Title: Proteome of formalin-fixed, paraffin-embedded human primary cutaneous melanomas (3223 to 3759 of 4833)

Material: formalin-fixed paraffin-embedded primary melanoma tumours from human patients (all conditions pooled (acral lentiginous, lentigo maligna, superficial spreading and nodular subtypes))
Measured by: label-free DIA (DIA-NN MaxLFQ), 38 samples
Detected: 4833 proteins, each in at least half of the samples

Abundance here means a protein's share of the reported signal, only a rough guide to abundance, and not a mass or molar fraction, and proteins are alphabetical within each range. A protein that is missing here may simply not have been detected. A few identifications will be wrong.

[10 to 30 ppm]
AAK1; AAMP; AARS2; ABCF3; ABI3; ABLIM1; ACE; ACSF3; ACTR10; ADAM10; ADGRG1; ADI1; ADISSP; AGK; ALDH3B1; ALKBH5; ANKHD1; ANKRD22; APOBR; APPL2; ARAF; ARHGAP18.
ARHGAP25; ARRB2; ATAD3A; ATRN; AUH; AUP1; BAG2; BCL2L1; BCL2L13; BRD4; BUD31; CACNA2D1; CAPS; CARD19; CASP7; CCDC9; CD151; CD5; CDC42EP1; CDC73; CDK7; CFP.
CHORDC1; CIAO2A; CIAO2B; CKAP5; CLCC1; CLIP1; CLYBL; CNOT9; COQ8A; CPN2; CPSF2; CRLF3; CRYBG1; CTDP1; CTPS2; CTSK; CUL4A; CUL5; CYBB; DAG1; DARS2; DCAF7.
DCAKD; DCT; DHRS11; DIAPH1; DIDO1; DNAJA3; DNAJC19; DNAJC2; DOCK2; DPF2; DYNLT1; EDC4; EIF1AX; EIF2B5; EPM2AIP1; EPS15L1; EPS8; EVPL; EXOC1; EXOSC7; FAM162A; FAM98A.
FBLN7; FBXO7; FGF2; FHL3; FLAD1; FYTTD1; GALK2; GAPVD1; GBF1; GBP2; GEMIN5; GGA2; GGACT; GIGYF2; GIMAP5; GK; GNL3; GPAA1; GPC1; GPKOW; GRIPAP1; GRK2.
GRSF1; GTF2F2; GYS2; HDAC2; HEXIM1; HGH1; HMGN5; HOMER3; HOOK3; HSPA14; IDI1; IFI35; IFIT1; IFT27; IGF2; IGFALS; IGHD; IGHV5-51; IGKV1-27; IL36G; INF2; IRF2BP1.
IRF9; ISLR; ITGA7; ITGAL; JMJD7; KDM1A; KDSR; KLK11; KPNA1; LAMA4; LAMTOR2; LARP7; LCMT1; LEMD3; LGALSL; LIG3; LPCAT3; LRCH4; MAP2K4; MBLAC2; MCCC1; MECR.
METTL26; MGAT1; MGLL; MICOS13; MMAB; MMUT; MOB2; MPEG1; MPG; MPP1; MRPL1; MRPL47; MRPS22; MRPS30; MTX2; MYBBP1A; MYO1A; MYO1B; NAA10; NAA11; NADSYN1; NARS2.
NCF2; NCK2; NDUFA11; NDUFA7; NDUFS4; NEFL; NEMF; NFS1; NOLC1; NOP2; NRF1; NTAN1; NUP153; NUP214; NUP88; NXT2; OARD1; OPTN; P4HA2; PDE6D; PDIA5; PDP1.
PDPR; PDS5A; PERP; PEX11B; PFDN4; PGGT1B; PHKA2; PI16; PLCG2; POFUT1; POLDIP2; PPIG; PPP1R13L; PPP1R8; PPP3CB; PPWD1; PSMG2; PTTG1IP; PUM1; PUS1; PUS7; PYCR1.
PYCR2; RAB34; RAB3GAP2; RAB6B; RAP2C; RARRES2; RBP1; RIMOC1; RNASEH2C; RNF126; RNF40; RPP30; RUFY1; RUSF1; RWDD4; SDR9C7; SEC16A; SELENOM; SEPTIN10; SETD7; SIAE; SIGLEC1.
SKIC3; SLC27A4; SLC39A11; SMAD1; SMIM20; SNF8; SNX15; SNX4; SNX8; SPON1; STAG2; STIM1; SUPT5H; SUPT6H; TBC1D15; TFEB; TGFB1I1; TMED1; TMLHE; TMX2; TNFSF12/TNFSF13; TOP2A.
TOR1A; TREX2; TRIM47; TRIOBP; TRIP6; TRNT1; TRPV2; TSFM; TTC9C; UBA7; UBE2O; UBE2R2; UBE3A; UBTF; USP10; USP47; VAMP7; VAV1; VPS26C; VPS39; VPS51; WASH6P.
WASHC5; WDR26; WDR37; WDR81; WDR82; WIPI2; YARS2; YIPF6; YOD1; ZC3H11A; ZFPL1; ZNF512; ZNF638; ZPR1.

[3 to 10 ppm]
AAAS; ABCF2; ABR; ADNP; AGFG2; AKR1B10; AKT1; APIP; APOBEC3G.
ARFGAP1; ARHGEF18; ARMC1; ATP2B1; ATXN10; BCKDHB; BCKDK; BLOC1S1; BLOC1S4.
BOP1; BPHL; BRCC3; BRIX1; BTD; BUD23; C11orf96; C19orf12; C1orf198.
C4BPB; CAMK2B; CC2D1A; CCDC86; CDA; CDC42BPB; CEP170; CERT1; CFHR3.
CIAO1; CLP1; CMTM6; CNPY4; COG3; CSTF3; CTBS; CUL2; CXorf38.
DCTD; DCTN5; DDX60; DENND10P1/DENND10; DHODH; DHX29; DMAC2L; DNAJC3; DNM1.
DOCK6; DPP9; DPY30; EBNA1BP2; ECI2; EEFSEC; EIF1; ELAC2; ELP3.
EXOC3; EXOC5; FGL2; FKBP8; FNBP1; FYB1; GAK; GATAD2A; GCLM.
GHITM; GIT2; GLYR1; GNAO1; GOLGA4; GOLPH3; GPHN; GSDME; GSK3A.
GSTA4; HBS1L; HSD17B11; HSP90AB4P; INPP5K; ITGA1; ITGB5; ITPR3; JAGN1.
KIAA1143; KLK9; KPNA2; L3HYPDH; LANCL2; LIPA; LRRN4CL; LSM1; LSM5.
MAD2L1; MAP2; MAP4K4; MAPRE3; MARK2; MAX; MELTF; MEPCE; METTL1.
METTL16; MFN2; MLPH; MMGT1; MMP2; MMS19; MOB3A; MOV10; MPC2.
MRPL20; MRPL24; MRPL28; MRPL39; MRPL48; MRPS11; MRPS18B; MRPS21; MRPS5.
MTARC2; MUCL1; NAPG; NAT10; NCBP3; NCKAP1L; NEDD4; NEGR1; NFIB.
NFKB2; NHERF2; NMNAT1; NMRAL1; NOP10; NUFIP2; NUP155; NUP54; OSBPL8.
OSBPL9; PACS1; PANK4; PAPSS2; PCCA; PDS5B; PECR; PFDN5; PI4KA.
PIGS; PIK3R1; PIP4K2C; PLPP3; PNPLA6; POGLUT1; POLR1D; PPHLN1; PPID.
PPP1CC; PPP1R2; PPP1R21; PPP4R1; PRPH; PRPS2; PRRC2A; PTK2B; PTRH2.
RASAL3; RBM15B; RBM27; RBPJ; RCN2; RDH13; RFC4; RNASE6; RNF114.
RPIA; RRAS2; RRP9; RRS1; RTF1; RTL8C; SBF1; SCARB1; SEC24A.
SEC24D; SELENOS; SEPTIN1; SF3B5; SFXN4; SIN3A; SLC1A4; SLC44A1; SMARCA4.
SNCG; SOSTDC1; SPART; SPATS2L; SPTBN2; SRPK1; STAM; STARD7; STK38.
STRN3; STX17; STX5; SUGP2; SUMF1; SYNE2; TERF2IP; THOC2; TIMM44.
TJP1; TLE1; TMED5; TMEM63A; TMUB1; TPD52; TPRKB; TRAM1; TRMT10C.
UQCC2; USE1; USP11; VASN; VPS11; VPS28; WFDC5; YAP1; YTHDC1.
ZC3H13; ZC3H4; ZFP91.